# NCAM2 Neural cell adhesion molecule 2, Macaca mulatta

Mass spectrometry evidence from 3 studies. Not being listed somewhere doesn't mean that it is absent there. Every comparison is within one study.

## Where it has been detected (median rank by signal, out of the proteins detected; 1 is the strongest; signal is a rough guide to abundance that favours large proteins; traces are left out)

- superior temporal gyrus [rank 330 of 6000 (1 study)]
- frontal pole [rank 420 of 6000 (1 study)]
- supramarginal gyrus [rank 430 of 6200 (1 study)]
- cerebrospinal fluid [rank 200 of 750 (1 study)]
- hippocampus [rank 550 of 5800 (1 study)]
- hypothalamus [rank 730 of 6100 (1 study)]
- entorhinal cortex [rank 450 of 1300 (1 study)]
- dorsolateral prefrontal cortex [rank 580 of 1100 (1 study)]
- primary visual cortex [rank 680 of 1200 (1 study)]